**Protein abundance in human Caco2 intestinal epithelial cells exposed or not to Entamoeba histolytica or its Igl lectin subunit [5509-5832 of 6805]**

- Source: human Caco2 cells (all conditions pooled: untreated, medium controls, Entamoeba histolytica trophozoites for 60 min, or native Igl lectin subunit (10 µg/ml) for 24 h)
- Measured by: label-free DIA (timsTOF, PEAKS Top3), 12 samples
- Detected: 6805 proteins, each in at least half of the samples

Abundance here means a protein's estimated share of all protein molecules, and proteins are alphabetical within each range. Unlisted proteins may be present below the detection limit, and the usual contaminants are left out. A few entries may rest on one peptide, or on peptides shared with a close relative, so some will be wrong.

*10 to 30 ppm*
- A8MWL6 Putative synaptogyrin-2 like protein
- ABCB4 Phosphatidylcholine translocator ABCB4
- ABITRAM Protein Abitram
- ABL1 Tyrosine-protein kinase ABL1
- ADGRG6 Adhesion G-protein coupled receptor G6
- ADIRF Adipogenesis regulatory factor
- AKR1C2 Aldo-keto reductase family 1 member C2
- ALDH3B1 Aldehyde dehydrogenase family 3 member B1
- AMOTL1 Angiomotin-like protein 1
- ANK1 Ankyrin-1
- ANKIB1 Ankyrin repeat and IBR domain-containing protein 1
- ANKRD27 Ankyrin repeat domain-containing protein 27
- APPBP2 Amyloid protein-binding protein 2
- ARFGEF3 Brefeldin A-inhibited guanine nucleotide-exchange protein 3
- ARHGAP4 Rho GTPase-activating protein 4
- ARHGAP44 Rho GTPase-activating protein 44
- ARHGEF10L Rho guanine nucleotide exchange factor 10-like protein
- ARMC5 Armadillo repeat-containing protein 5
- ARRB2 Beta-arrestin-2
- ARSA Arylsulfatase A
- ASB6 Ankyrin repeat and SOCS box protein 6
- ATP5IF1 ATPase inhibitor, mitochondrial
- ATP6V0A2 V-type proton ATPase 116 kDa subunit a 2
- ATXN7L3B Ataxin-7-like protein 3B
- BEND3 BEN domain-containing protein 3
- BTRC F-box/WD repeat-containing protein 1A
- C11orf54 Ester hydrolase C11orf54
- C19orf25 UPF0449 protein C19orf25
- CAMKMT Calmodulin-lysine N-methyltransferase
- CAMSAP1 Calmodulin-regulated spectrin-associated protein 1
- CAND2 Cullin-associated NEDD8-dissociated protein 2
- CASC3 Protein CASC3
- CASP1 Caspase-1
- CBX2 Chromobox protein homolog 2
- CCDC134 Coiled-coil domain-containing protein 134
- CCDC187 Coiled-coil domain-containing protein 187
- CCDC82 Coiled-coil domain-containing protein 82
- CDK9 Cyclin-dependent kinase 9
- CDS2 Phosphatidate cytidylyltransferase 2
- CDT1 DNA replication factor Cdt1
- CEBPE CCAAT/enhancer-binding protein epsilon
- CENATAC Centrosomal AT-AC splicing factor
- CEP131 Centrosomal protein of 131 kDa
- CEP70 Centrosomal protein of 70 kDa
- CFAP44 Cilia- and flagella-associated protein 44
- CHD9 Chromodomain-helicase-DNA-binding protein 9
- CHURC1 Protein Churchill
- CINP Cyclin-dependent kinase 2-interacting protein
- CLIC3 Chloride intracellular channel protein 3
- CLPTM1L Lipid scramblase CLPTM1L
- COIL Coilin
- COMMD4 COMM domain-containing protein 4
- COMMD5 COMM domain-containing protein 5
- COX6C Cytochrome c oxidase subunit 6C
- CRABP1 Cellular retinoic acid-binding protein 1
- CRADD Death domain-containing protein CRADD
- CREG1 Protein CREG1
- CRYL1 Lambda-crystallin homolog
- CSHL1 Chorionic somatomammotropin hormone-like 1
- CSNK1D Casein kinase I isoform delta
- CSNK1E Casein kinase I isoform epsilon
- CT45A1 Cancer/testis antigen family 45 member A1
- CT45A10 Cancer/testis antigen family 45 member A10
- CT45A2 Cancer/testis antigen family 45 member A2
- CT45A3 Cancer/testis antigen family 45 member A3
- CT45A5 Cancer/testis antigen family 45 member A5
- CT45A6 Cancer/testis antigen family 45 member A6
- CT45A7 Cancer/testis antigen family 45 member A7
- CT45A8 Cancer/testis antigen family 45 member A8
- CT45A9 Cancer/testis antigen family 45 member A9
- CUEDC2 CUE domain-containing protein 2
- CYB5A Cytochrome b5
- CYSTM1 Cysteine-rich and transmembrane domain-containing protein 1
- DAGLB Diacylglycerol lipase-beta
- DCBLD1 Discoidin, CUB and LCCL domain-containing protein 1
- DCLRE1C Protein artemis
- DDX60L Probable ATP-dependent RNA helicase DDX60-like
- DENND2D DENN domain-containing protein 2D
- DEPTOR DEP domain-containing mTOR-interacting protein
- DHRS4L1 Putative dehydrogenase/reductase SDR family member 4-like 1
- DHRS4L2 Dehydrogenase/reductase SDR family member 4-like 2
- DNAH17 Dynein axonemal heavy chain 17
- DNAJC1 DnaJ homolog subfamily C member 1
- DNAJC10 DnaJ homolog subfamily C member 10
- DNMT3A DNA (cytosine-5)-methyltransferase 3A
- DR1 Protein Dr1
- DUSP12 Dual specificity protein phosphatase 12
- DVL2 Segment polarity protein dishevelled homolog DVL-2
- DYRK1A Dual specificity tyrosine-phosphorylation-regulated kinase 1A
- EIF1B Eukaryotic translation initiation factor 1b
- EIF2AK1 Eukaryotic translation initiation factor 2-alpha kinase 1
- EML1 Echinoderm microtubule-associated protein-like 1
- EMP3 Epithelial membrane protein 3
- EPHB2 Ephrin type-B receptor 2
- ERCC5 DNA excision repair protein ERCC-5
- ETNPPL Ethanolamine-phosphate phospho-lyase
- EXOSC5 Exosome complex component RRP46
- FABP5P3 Putative fatty acid-binding protein 5-like protein 3
- FAR1 Fatty acyl-CoA reductase 1
- FARP2 FERM, ARHGEF and pleckstrin domain-containing protein 2
- FBLL1 RNA 2'-O-methyltransferase FBLL1
- FBXO6 F-box only protein 6
- FCHO1 F-BAR domain only protein 1
- FKBP11 Peptidyl-prolyl cis-trans isomerase FKBP11
- FMR1 Fragile X messenger ribonucleoprotein 1
- FNIP1 Folliculin-interacting protein 1
- FZD6 Frizzled-6
- GABARAP Gamma-aminobutyric acid receptor-associated protein
- GDAP2 Ganglioside-induced differentiation-associated protein 2
- GGNBP2 Gametogenetin-binding protein 2
- GNAI3 Guanine nucleotide-binding protein G(i) subunit alpha-3
- GOLPH3 Golgi phosphoprotein 3
- GPANK1 G patch domain and ankyrin repeat-containing protein 1
- GPATCH11 G patch domain-containing protein 11
- GPT Alanine aminotransferase 1
- GRAMD1B Protein Aster-B
- GSDMD Gasdermin-D
- GTF2A1 Transcription initiation factor IIA subunit 1
- HGFAC Hepatocyte growth factor activator serine protease
- HINT3 Adenosine 5'-monophosphoramidase HINT3
- HIVEP1 Zinc finger protein 40
- HLA-DPA1 HLA class II histocompatibility antigen, DP alpha 1 chain
- HMOX2 Heme oxygenase 2
- HNF4A Hepatocyte nuclear factor 4-alpha
- HOMER3 Homer protein homolog 3
- HRAS GTPase HRas
- IFT25 Intraflagellar transport protein 25 homolog
- ISOC2 Isochorismatase domain-containing protein 2
- ITGB4 Integrin beta-4
- ITPKB Inositol-trisphosphate 3-kinase B
- KATNA1 Katanin p60 ATPase-containing subunit A1
- KDELR1 ER lumen protein-retaining receptor 1
- KDSR 3-ketodihydrosphingosine reductase
- KIAA0930 Uncharacterized protein KIAA0930
- KLHL8 Kelch-like protein 8
- KMT5A N-lysine methyltransferase KMT5A
- KRIT1 Krev interaction trapped protein 1
- KRT87P Putative keratin-87 protein
- LCLAT1 Lysocardiolipin acyltransferase 1
- LHPP Phospholysine phosphohistidine inorganic pyrophosphate phosphatase
- LIAS Lipoyl synthase, mitochondrial
- LIPE Hormone-sensitive lipase
- LLPH Protein LLP homolog
- LRCH4 Leucine-rich repeat and calponin homology domain-containing protein 4
- LRFN4 Leucine-rich repeat and fibronectin type-III domain-containing protein 4
- LSG1 Large subunit GTPase 1 homolog
- MALSU1 Mitochondrial assembly of ribosomal large subunit protein 1
- MAX Protein max
- MBNL1 Muscleblind-like protein 1
- MBTPS2 Membrane-bound transcription factor site-2 protease
- MCL1 Induced myeloid leukemia cell differentiation protein Mcl-1
- MCM9 DNA helicase MCM9
- MDM1 Nuclear protein MDM1
- MED22 Mediator of RNA polymerase II transcription subunit 22
- MED7 Mediator of RNA polymerase II transcription subunit 7
- MFGE8 Lactadherin
- Mgu Uroporphyrinogen-III synthase
- MIER3 Mesoderm induction early response protein 3
- MLST8 Target of rapamycin complex subunit LST8
- MRM3 rRNA methyltransferase 3, mitochondrial
- MRPL30 Large ribosomal subunit protein uL30m
- MRPL33 Large ribosomal subunit protein bL33m
- MRPS2 Small ribosomal subunit protein uS2m
- MRPS23 Small ribosomal subunit protein mS23
- MRPS24 Small ribosomal subunit protein uS3m
- MRPS33 Small ribosomal subunit protein mS33
- MSLN Mesothelin
- MST1R Macrophage-stimulating protein receptor
- MT-ATP8 ATP synthase F(0) complex subunit 8
- MYSM1 Deubiquitinase MYSM1
- MZT1 Mitotic-spindle organizing protein 1
- MZT2A Mitotic-spindle organizing protein 2A
- MZT2B Mitotic-spindle organizing protein 2B
- NAPB Beta-soluble NSF attachment protein
- NDUFA8 NADH dehydrogenase [ubiquinone] 1 alpha subcomplex subunit 8
- NDUFC2 NADH dehydrogenase [ubiquinone] 1 subunit C2
- NECTIN2 Nectin-2
- NEIL3 Endonuclease 8-like 3
- NEK1 Serine/threonine-protein kinase Nek1
- NEK6 Serine/threonine-protein kinase Nek6
- NFATC2IP NFATC2-interacting protein
- NHERF2 Na(+)/H(+) exchange regulatory cofactor NHE-RF2
- NR2F1 COUP transcription factor 1
- NR2F2 COUP transcription factor 2
- NRAS GTPase NRas
- NT5C3A Cytosolic 5'-nucleotidase 3A
- OBI1 ORC ubiquitin ligase 1
- OXA1L Mitochondrial inner membrane protein OXA1L
- PAGE1 P antigen family member 1
- PANK2 Pantothenate kinase 2, mitochondrial
- PAPOLG Poly(A) polymerase gamma
- PASK PAS domain-containing serine/threonine-protein kinase
- PCSK9 Proprotein convertase subtilisin/kexin type 9
- PDZD11 PDZ domain-containing protein 11
- PEX14 Peroxisomal membrane protein PEX14
- PHF8 Histone lysine demethylase PHF8
- PHLPP2 PH domain leucine-rich repeat-containing protein phosphatase 2
- PIGT GPI-anchor transamidase component PIGT
- PLAAT3 Phospholipase A and acyltransferase 3
- PLCH1 1-phosphatidylinositol 4,5-bisphosphate phosphodiesterase eta-1
- PLEKHF2 Pleckstrin homology domain-containing family F member 2
- PLK1 Serine/threonine-protein kinase PLK1
- PLXND1 Plexin-D1
- PMS2P11 Putative postmeiotic segregation increased 2-like protein 11
- POLL DNA polymerase lambda
- POLR1F DNA-directed RNA polymerase I subunit RPA43
- POM121C Nuclear envelope pore membrane protein POM 121C
- PPFIA2 Liprin-alpha-2
- PPFIA4 Liprin-alpha-4
- PPIE Peptidyl-prolyl cis-trans isomerase E
- PPOX Protoporphyrinogen oxidase
- PRKRIP1 PRKR-interacting protein 1
- PSMB8 Proteasome subunit beta type-8
- PSMG4 Proteasome assembly chaperone 4
- PTP4A2 Protein tyrosine phosphatase type IVA 2
- PTPRJ Receptor-type tyrosine-protein phosphatase eta
- PTTG1IP Pituitary tumor-transforming gene 1 protein-interacting protein
- Q5SRD0
- QTRT2 Queuine tRNA-ribosyltransferase accessory subunit 2
- R3HDM2 R3H domain-containing protein 2
- RAB31 Ras-related protein Rab-31
- RAC2 Ras-related C3 botulinum toxin substrate 2
- RAD18 E3 ubiquitin-protein ligase RAD18
- RAF1 RAF proto-oncogene serine/threonine-protein kinase
- RALGAPB Ral GTPase-activating protein subunit beta
- RAP2C Ras-related protein Rap-2c
- RARG Retinoic acid receptor gamma
- RBM19 Probable RNA-binding protein 19
- RC3H1 Roquin-1
- RC3H2 Roquin-2
- RCC1L RCC1-like G exchanging factor-like protein
- RECQL5 ATP-dependent DNA helicase Q5
- REPIN1 DNA-binding protein REPIN1
- RGPD5 RANBP2-like and GRIP domain-containing protein 5/6
- RGPD8 RANBP2-like and GRIP domain-containing protein 8
- RHOB Rho-related GTP-binding protein RhoB
- RIPK1 Receptor-interacting serine/threonine-protein kinase 1
- RMND5A E3 ubiquitin-protein transferase RMND5A
- RNASEL 2-5A-dependent ribonuclease
- RPL36AL Ribosomal protein eL42-like
- RPUSD4 Pseudouridylate synthase RPUSD4, mitochondrial
- RRP8 Ribosomal RNA-processing protein 8
- SAFB2 Scaffold attachment factor B2
- SCAMP2 Secretory carrier-associated membrane protein 2
- SCLT1 Sodium channel and clathrin linker 1
- SEC14L6 SEC14-like protein 6
- SEC31B Protein transport protein Sec31B
- SEMA4B Semaphorin-4B
- SGO2 Shugoshin 2
- SHANK1 SH3 and multiple ankyrin repeat domains protein 1
- SIX4 Homeobox protein SIX4
- SLC12A7 Solute carrier family 12 member 7
- SLC16A10 Monocarboxylate transporter 10
- SLC25A22 Mitochondrial glutamate carrier 1
- SLC6A15 Sodium-dependent neutral amino acid transporter B(0)AT2
- SNTA1 Alpha-1-syntrophin
- SNTB1 Beta-1-syntrophin
- SOAT1 Sterol O-acyltransferase 1
- SORT1 Sortilin
- SP140L Nuclear body protein SP140-like protein
- SPIRE2 Protein spire homolog 2
- SRR Serine racemase
- SRSF11 Serine/arginine-rich splicing factor 11
- SSH2 Protein phosphatase Slingshot homolog 2
- STAT5A Signal transducer and activator of transcription 5A
- STAT5B Signal transducer and activator of transcription 5B
- STN1 CST complex subunit STN1
- STX5 Syntaxin-5
- SYNC Syncoilin
- SYNJ2 Synaptojanin-2
- SZT2 KICSTOR complex protein SZT2
- TAF3 Transcription initiation factor TFIID subunit 3
- TAF5L TAF5-like RNA polymerase II p300/CBP-associated factor-associated factor 65 kDa subunit 5L
- TAF6L TAF6-like RNA polymerase II p300/CBP-associated factor-associated factor 65 kDa subunit 6L
- TAF9 Transcription initiation factor TFIID subunit 9
- TAOK2 Serine/threonine-protein kinase TAO2
- TCF7 Transcription factor 7
- TERF2 Telomeric repeat-binding factor 2
- TET2 Methylcytosine dioxygenase TET2
- TEX30 Testis-expressed protein 30
- TM9SF1 Transmembrane 9 superfamily member 1
- TMA16 Translation machinery-associated protein 16
- TMEM150A Transmembrane protein 150A
- TMEM263 Transmembrane protein 263
- TMOD1 Tropomodulin-1
- TOX3 TOX high mobility group box family member 3
- TPRG1L Tumor protein p63-regulated gene 1-like protein
- TRAF7 E3 ubiquitin-protein ligase TRAF7
- TRAM2 Translocating chain-associated membrane protein 2
- TRAPPC10 Trafficking protein particle complex subunit 10
- TRIM5 Tripartite motif-containing protein 5
- TSPAN13 Tetraspanin-13
- TTC12 Tetratricopeptide repeat protein 12
- TTC39A Tetratricopeptide repeat protein 39A
- TTC8 Tetratricopeptide repeat protein 8
- TUBB8 Tubulin beta-8 chain
- TXNRD3 Thioredoxin reductase 3
- U2AF1L4 Splicing factor U2AF 26 kDa subunit
- UBE2E1 Ubiquitin-conjugating enzyme E2 E1
- UBP1 Upstream-binding protein 1
- UGGT2 UDP-glucose:glycoprotein glucosyltransferase 2
- UQCRQ Cytochrome b-c1 complex subunit 8
- USH1C Harmonin
- USP3 Ubiquitin carboxyl-terminal hydrolase 3
- VPS37B Vacuolar protein sorting-associated protein 37B
- VPS37C Vacuolar protein sorting-associated protein 37C
- WARS2 Tryptophan--tRNA ligase, mitochondrial
- WASHC2A WASH complex subunit 2A
- WASHC2C WASH complex subunit 2C
- WDR3 WD repeat-containing protein 3
- WDR45B WD repeat domain phosphoinositide-interacting protein 3
- YIF1A Protein YIF1A
- ZBED4 Zinc finger BED domain-containing protein 4
- ZBED5 Zinc finger BED domain-containing protein 5
- ZDBF2 DBF4-type zinc finger-containing protein 2
- ZDHHC18 Palmitoyltransferase ZDHHC18
- ZFP36L2 mRNA decay activator protein ZFP36L2
- ZFYVE19 Abscission/NoCut checkpoint regulator
- ZMYM1 Zinc finger MYM-type protein 1
- ZNF324 Zinc finger protein 324A
- ZNF330 Zinc finger protein 330
- ZNF428 Zinc finger protein 428
- ZNF574 Zinc finger protein 574
- ZNF668 Zinc finger protein 668